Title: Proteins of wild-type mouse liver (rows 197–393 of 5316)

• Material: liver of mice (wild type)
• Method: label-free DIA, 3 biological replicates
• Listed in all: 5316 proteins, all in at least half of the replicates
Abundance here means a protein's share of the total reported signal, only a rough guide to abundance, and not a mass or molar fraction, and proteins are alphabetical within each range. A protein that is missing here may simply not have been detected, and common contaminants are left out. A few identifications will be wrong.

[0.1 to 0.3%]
{"gene name": "Acad11", "protein name": "Acyl-CoA dehydrogenase family member 11"}
{"gene name": "Aco1", "protein name": "Cytoplasmic aconitate hydratase"}
{"gene name": "Aldh9a1", "protein name": "4-trimethylaminobutyraldehyde dehydrogenase"}
{"gene name": "Anxa6", "protein name": "Annexin A6"}
{"gene name": "Cox5b", "protein name": "Cytochrome c oxidase subunit 5B, mitochondrial"}
{"gene name": "Cyp2c29", "protein name": "Cytochrome P450 2C29"}
{"gene name": "Hsp90aa1", "protein name": "Heat shock protein HSP 90-alpha"}
{"gene name": "Idh1", "protein name": "Isocitrate dehydrogenase [NADP] cytoplasmic"}
{"gene name": "Rps14", "protein name": "Small ribosomal subunit protein uS11"}
{"gene name": "Sdha", "protein name": "Succinate dehydrogenase [ubiquinone] flavoprotein subunit, mitochondrial"}

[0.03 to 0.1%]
{"symbol": "Aadac", "protein name": "Arylacetamide deacetylase"}
{"symbol": "Abcd3", "protein name": "ATP-binding cassette sub-family D member 3"}
{"symbol": "Acadvl", "protein name": "Very long-chain specific acyl-CoA dehydrogenase, mitochondrial"}
{"symbol": "Acly", "protein name": "ATP-citrate synthase"}
{"symbol": "Aco2", "protein name": "Aconitate hydratase, mitochondrial"}
{"symbol": "Acox2", "protein name": "Peroxisomal acyl-coenzyme A oxidase 2"}
{"symbol": "Acsf2", "protein name": "Medium-chain acyl-CoA ligase ACSF2, mitochondrial"}
{"symbol": "Adh5", "protein name": "Alcohol dehydrogenase class-3"}
{"symbol": "Afg2a", "protein name": "ATPase family gene 2 protein homolog A"}
{"symbol": "Agmat", "protein name": "Guanidino acid hydrolase, mitochondrial"}
{"symbol": "Agxt", "protein name": "Alanine--glyoxylate aminotransferase"}
{"symbol": "Agxt2", "protein name": "Alanine--glyoxylate aminotransferase 2, mitochondrial"}
{"symbol": "Ak2", "protein name": "Adenylate kinase 2, mitochondrial"}
{"symbol": "Ak3", "protein name": "GTP:AMP phosphotransferase AK3, mitochondrial"}
{"symbol": "Akr1c13", "protein name": "Aldo-keto reductase family 1 member C13"}
{"symbol": "Akr1d1", "protein name": "Aldo-keto reductase family 1 member D1"}
{"symbol": "Aldh1a7", "protein name": "Aldehyde dehydrogenase, cytosolic 1"}
{"symbol": "Aldh3a2", "protein name": "Aldehyde dehydrogenase family 3 member A2"}
{"symbol": "Amdhd1", "protein name": "Probable imidazolonepropionase"}
{"symbol": "Anxa5", "protein name": "Annexin A5"}
{"symbol": "Aox3", "protein name": "Aldehyde oxidase 3"}
{"symbol": "Apoe", "protein name": "Apolipoprotein E"}
{"symbol": "Atp1a1", "protein name": "Sodium/potassium-transporting ATPase subunit alpha-1"}
{"symbol": "Atp1b1", "protein name": "Sodium/potassium-transporting ATPase subunit beta-1"}
{"symbol": "Bdh1", "protein name": "D-beta-hydroxybutyrate dehydrogenase, mitochondrial"}
{"symbol": "Bphl", "protein name": "Serine hydrolase BPHL"}
{"symbol": "C3", "protein name": "Complement C3"}
{"symbol": "Calm1/Calm2/Calm3", "protein name": "Calmodulin-1"}
{"symbol": "Cand1", "protein name": "Cullin-associated NEDD8-dissociated protein 1"}
{"symbol": "Cct3", "protein name": "T-complex protein 1 subunit gamma"}
{"symbol": "Cct5", "protein name": "T-complex protein 1 subunit epsilon"}
{"symbol": "Ces3b", "protein name": "Carboxylesterase 3B"}
{"symbol": "Chdh", "protein name": "Choline dehydrogenase, mitochondrial"}
{"symbol": "Cltc", "protein name": "Clathrin heavy chain 1"}
{"symbol": "Cox5a", "protein name": "Cytochrome c oxidase subunit 5A, mitochondrial"}
{"symbol": "Cryz", "protein name": "Quinone oxidoreductase"}
{"symbol": "Csad", "protein name": "Cysteine sulfinic acid decarboxylase"}
{"symbol": "Cyb5r3", "protein name": "NADH-cytochrome b5 reductase 3"}
{"symbol": "Cycs", "protein name": "Cytochrome c, somatic"}
{"symbol": "Cyp27a1", "protein name": "Sterol 26-hydroxylase, mitochondrial"}
{"symbol": "Cyp2a12", "protein name": "Cytochrome P450 2A12"}
{"symbol": "Cyp2c50", "protein name": "Cytochrome P450 2C50"}
{"symbol": "Cyp2d10", "protein name": "Cytochrome P450 2D10"}
{"symbol": "Cyp3a11", "protein name": "Cytochrome P450 3A11"}
{"symbol": "Dbt", "protein name": "Lipoamide acyltransferase component of branched-chain alpha-keto acid dehydrogenase complex, mitochondrial"}
{"symbol": "Ddost", "protein name": "Dolichyl-diphosphooligosaccharide--protein glycosyltransferase 48 kDa subunit"}
{"symbol": "Ddx17", "protein name": "Probable ATP-dependent RNA helicase DDX17"}
{"symbol": "Decr2", "protein name": "Peroxisomal 2,4-dienoyl-CoA reductase [(3E)-enoyl-CoA-producing]"}
{"symbol": "Dhrs1", "protein name": "Dehydrogenase/reductase SDR family member 1"}
{"symbol": "Dhrs4", "protein name": "Dehydrogenase/reductase SDR family member 4"}
{"symbol": "Dlat", "protein name": "Dihydrolipoyllysine-residue acetyltransferase component of pyruvate dehydrogenase complex, mitochondrial"}
{"symbol": "Dmgdh", "protein name": "Dimethylglycine dehydrogenase, mitochondrial"}
{"symbol": "Dstn", "protein name": "Destrin"}
{"symbol": "Eci1", "protein name": "Enoyl-CoA delta isomerase 1, mitochondrial"}
{"symbol": "Eef1g", "protein name": "Elongation factor 1-gamma"}
{"symbol": "Eif5a", "protein name": "Eukaryotic translation initiation factor 5A-1"}
{"symbol": "Esd", "protein name": "S-formylglutathione hydrolase"}
{"symbol": "Etfdh", "protein name": "Electron transfer flavoprotein-ubiquinone oxidoreductase, mitochondrial"}
{"symbol": "Fh", "protein name": "Fumarate hydratase, mitochondrial"}
{"symbol": "Galm", "protein name": "Galactose mutarotase"}
{"symbol": "Ganab", "protein name": "Neutral alpha-glucosidase AB"}
{"symbol": "Gatd3", "protein name": "Glutamine amidotransferase-like class 1 domain-containing protein 3, mitochondrial"}
{"symbol": "Gcdh", "protein name": "Glutaryl-CoA dehydrogenase, mitochondrial"}
{"symbol": "Gchfr", "protein name": "GTP cyclohydrolase 1 feedback regulatory protein"}
{"symbol": "Gclc", "protein name": "Glutamate--cysteine ligase catalytic subunit"}
{"symbol": "Got1", "protein name": "Aspartate aminotransferase, cytoplasmic"}
{"symbol": "Gpi", "protein name": "Glucose-6-phosphate isomerase"}
{"symbol": "Grpel1", "protein name": "GrpE protein homolog 1, mitochondrial"}
{"symbol": "Gsta4", "protein name": "Glutathione S-transferase A4"}
{"symbol": "Gstk1", "protein name": "Glutathione S-transferase kappa 1"}
{"symbol": "Gstt1", "protein name": "Glutathione S-transferase theta-1"}
{"symbol": "Gstt2", "protein name": "Glutathione S-transferase theta-2"}
{"symbol": "Gulo", "protein name": "L-gulonolactone oxidase"}
{"symbol": "Gys2", "protein name": "Glycogen [starch] synthase, liver"}
{"symbol": "H1-2", "protein name": "Histone H1.2"}
{"symbol": "Hibadh", "protein name": "3-hydroxyisobutyrate dehydrogenase, mitochondrial"}
{"symbol": "Hint2", "protein name": "Adenosine 5'-monophosphoramidase HINT2"}
{"symbol": "Hmgb1", "protein name": "High mobility group protein B1"}
{"symbol": "Hnrnpab", "protein name": "Heterogeneous nuclear ribonucleoprotein A/B"}
{"symbol": "Hnrnpu", "protein name": "Heterogeneous nuclear ribonucleoprotein U"}
{"symbol": "Hoga1", "protein name": "4-hydroxy-2-oxoglutarate aldolase, mitochondrial"}
{"symbol": "Hsd17b10", "protein name": "3-hydroxyacyl-CoA dehydrogenase type-2"}
{"symbol": "Hsd17b4", "protein name": "Peroxisomal multifunctional enzyme type 2"}
{"symbol": "Hsd3b3", "protein name": "3 beta-hydroxysteroid dehydrogenase/Delta 5-->4-isomerase type 3"}
{"symbol": "Hsp90b1", "protein name": "Endoplasmin"}
{"symbol": "Hspe1", "protein name": "10 kDa heat shock protein, mitochondrial"}
{"symbol": "Idh2", "protein name": "Isocitrate dehydrogenase [NADP], mitochondrial"}
{"symbol": "Idh3a", "protein name": "Isocitrate dehydrogenase [NAD] subunit alpha, mitochondrial"}
{"symbol": "Ivd", "protein name": "Isovaleryl-CoA dehydrogenase, mitochondrial"}
{"symbol": "Keg1", "protein name": "Glycine N-acyltransferase-like protein Keg1"}
{"symbol": "Kynu", "protein name": "Kynureninase"}
{"symbol": "Lactb2", "protein name": "Endoribonuclease LACTB2"}
{"symbol": "Lmnb2", "protein name": "Lamin-B2"}
{"symbol": "Lonp1", "protein name": "Lon protease homolog, mitochondrial"}
{"symbol": "Maob", "protein name": "Amine oxidase [flavin-containing] B"}
{"symbol": "Mccc1", "protein name": "Methylcrotonoyl-CoA carboxylase subunit alpha, mitochondrial"}
{"symbol": "Mif", "protein name": "Macrophage migration inhibitory factor"}
{"symbol": "Mmut", "protein name": "Methylmalonyl-CoA mutase, mitochondrial"}
{"symbol": "Mtarc1", "protein name": "Mitochondrial amidoxime-reducing component 1"}
{"symbol": "Mthfd1", "protein name": "C-1-tetrahydrofolate synthase, cytoplasmic"}
{"symbol": "Myl6", "protein name": "Myosin light polypeptide 6"}
{"symbol": "Naca", "protein name": "Nascent polypeptide-associated complex subunit alpha, muscle-specific form"}
{"symbol": "Ndrg2", "protein name": "Protein NDRG2"}
{"symbol": "Ndufa2", "protein name": "NADH dehydrogenase [ubiquinone] 1 alpha subcomplex subunit 2"}
{"symbol": "Ndufb10", "protein name": "NADH dehydrogenase [ubiquinone] 1 beta subcomplex subunit 10"}
{"symbol": "Ndufc2", "protein name": "NADH dehydrogenase [ubiquinone] 1 subunit C2"}
{"symbol": "Ndufs2", "protein name": "NADH dehydrogenase [ubiquinone] iron-sulfur protein 2, mitochondrial"}
{"symbol": "Ndufs3", "protein name": "NADH dehydrogenase [ubiquinone] iron-sulfur protein 3, mitochondrial"}
{"symbol": "Nit2", "protein name": "Omega-amidase NIT2"}
{"symbol": "Nudt7", "protein name": "Peroxisomal coenzyme A diphosphatase NUDT7"}
{"symbol": "Oplah", "protein name": "5-oxoprolinase"}
{"symbol": "Pbld1", "protein name": "Phenazine biosynthesis-like domain-containing protein 1"}
{"symbol": "Pcbp2", "protein name": "Poly(rC)-binding protein 2"}
{"symbol": "Pck1", "protein name": "Phosphoenolpyruvate carboxykinase, cytosolic [GTP]"}
{"symbol": "Pdha1", "protein name": "Pyruvate dehydrogenase E1 component subunit alpha, somatic form, mitochondrial"}
{"symbol": "Pecr", "protein name": "Peroxisomal trans-2-enoyl-CoA reductase"}
{"symbol": "Pfn1", "protein name": "Profilin-1"}
{"symbol": "Pgk1", "protein name": "Phosphoglycerate kinase 1"}
{"symbol": "Phb1", "protein name": "Prohibitin 1"}
{"symbol": "Phb2", "protein name": "Prohibitin-2"}
{"symbol": "Phyh", "protein name": "Phytanoyl-CoA dioxygenase, peroxisomal"}
{"symbol": "Pklr", "protein name": "Pyruvate kinase PKLR"}
{"symbol": "Pnp", "protein name": "Purine nucleoside phosphorylase"}
{"symbol": "Pon1", "protein name": "Serum paraoxonase/arylesterase 1"}
{"symbol": "Ppa1", "protein name": "Inorganic pyrophosphatase"}
{"symbol": "Ppib", "protein name": "Peptidyl-prolyl cis-trans isomerase B"}
{"symbol": "Prdx2", "protein name": "Peroxiredoxin-2"}
{"symbol": "Prdx3", "protein name": "Thioredoxin-dependent peroxide reductase, mitochondrial"}
{"symbol": "Prkcsh", "protein name": "Glucosidase 2 subunit beta"}
{"symbol": "Psmb4", "protein name": "Proteasome subunit beta type-4"}
{"symbol": "Psmc2", "protein name": "26S proteasome regulatory subunit 7"}
{"symbol": "Ptbp1", "protein name": "Polypyrimidine tract-binding protein 1"}
{"symbol": "Pzp", "protein name": "Pregnancy zone protein"}
{"symbol": "Rack1", "protein name": "Small ribosomal subunit protein RACK1"}
{"symbol": "Rpl11", "protein name": "Large ribosomal subunit protein uL5"}
{"symbol": "Rpl12", "protein name": "Large ribosomal subunit protein uL11"}
{"symbol": "Rpl23", "protein name": "Large ribosomal subunit protein uL14"}
{"symbol": "Rpl23a", "protein name": "Large ribosomal subunit protein uL23"}
{"symbol": "Rpl27a", "protein name": "Large ribosomal subunit protein uL15"}
{"symbol": "Rpl3", "protein name": "Large ribosomal subunit protein uL3"}
{"symbol": "Rpl30", "protein name": "Large ribosomal subunit protein eL30"}
{"symbol": "Rpl31", "protein name": "Large ribosomal subunit protein eL31"}
{"symbol": "Rpl32", "protein name": "Large ribosomal subunit protein eL32"}
{"symbol": "Rpl5", "protein name": "Large ribosomal subunit protein uL18"}
{"symbol": "Rpl8", "protein name": "Large ribosomal subunit protein uL2"}
{"symbol": "Rpl9", "protein name": "Large ribosomal subunit protein uL6"}
{"symbol": "Rplp0", "protein name": "Large ribosomal subunit protein uL10"}
{"symbol": "Rplp2", "protein name": "Large ribosomal subunit protein P2"}
{"symbol": "Rpn1", "protein name": "Dolichyl-diphosphooligosaccharide--protein glycosyltransferase subunit 1"}
{"symbol": "Rpn2", "protein name": "Dolichyl-diphosphooligosaccharide--protein glycosyltransferase subunit 2"}
{"symbol": "Rps11", "protein name": "Small ribosomal subunit protein uS17"}
{"symbol": "Rps13", "protein name": "Small ribosomal subunit protein uS15"}
{"symbol": "Rps15a", "protein name": "Small ribosomal subunit protein uS8"}
{"symbol": "Rps2", "protein name": "Small ribosomal subunit protein uS5"}
{"symbol": "Rps27l", "protein name": "Small ribosomal subunit protein eS27-like"}
{"symbol": "Rps28", "protein name": "Small ribosomal subunit protein eS28"}
{"symbol": "Rps3", "protein name": "Small ribosomal subunit protein uS3"}
{"symbol": "Rps3a", "protein name": "Small ribosomal subunit protein eS1"}
{"symbol": "Rps5", "protein name": "Small ribosomal subunit protein uS7"}
{"symbol": "Rpsa", "protein name": "Small ribosomal subunit protein uS2"}
{"symbol": "Rrbp1", "protein name": "Ribosome-binding protein 1"}
{"symbol": "Sdhb", "protein name": "Succinate dehydrogenase [ubiquinone] iron-sulfur subunit, mitochondrial"}
{"symbol": "Sec14l2", "protein name": "SEC14-like protein 2"}
{"symbol": "Sec23a", "protein name": "Protein transport protein Sec23A"}
{"symbol": "Selenbp2", "protein name": "Selenium-binding protein 2"}
{"symbol": "Serpina3k", "protein name": "Serine protease inhibitor A3K"}
{"symbol": "Shmt2", "protein name": "Serine hydroxymethyltransferase, mitochondrial"}
{"symbol": "Slc25a3", "protein name": "Solute carrier family 25 member 3"}
{"symbol": "Snd1", "protein name": "Staphylococcal nuclease domain-containing protein 1"}
{"symbol": "Suclg1", "protein name": "Succinate--CoA ligase [ADP/GDP-forming] subunit alpha, mitochondrial"}
{"symbol": "Suox", "protein name": "Sulfite oxidase, mitochondrial"}
{"symbol": "Tars1", "protein name": "Threonine--tRNA ligase 1, cytoplasmic"}
{"symbol": "Tecr", "protein name": "Very-long-chain enoyl-CoA reductase"}
{"symbol": "Tf", "protein name": "Serotransferrin"}
{"symbol": "Tpm1", "protein name": "Tropomyosin alpha-1 chain"}
{"symbol": "Ttc36", "protein name": "Tetratricopeptide repeat protein 36"}
{"symbol": "Ttc38", "protein name": "Tetratricopeptide repeat protein 38"}
{"symbol": "Tuba4a", "protein name": "Tubulin alpha-4A chain"}
{"symbol": "Tubb5", "protein name": "Tubulin beta-5 chain"}
{"symbol": "Txn", "protein name": "Thioredoxin"}
{"symbol": "Ugp2", "protein name": "UTP--glucose-1-phosphate uridylyltransferase"}
{"symbol": "Uroc1", "protein name": "Urocanate hydratase"}
{"symbol": "Vapa", "protein name": "Vesicle-associated membrane protein-associated protein A"}
{"symbol": "Vars1", "protein name": "Valine--tRNA ligase"}
{"symbol": "Ybx1", "protein name": "Y-box-binding protein 1"}
{"symbol": "Ywhaq", "protein name": "14-3-3 protein theta"}
{"symbol": "Ywhaz", "protein name": "14-3-3 protein zeta/delta"}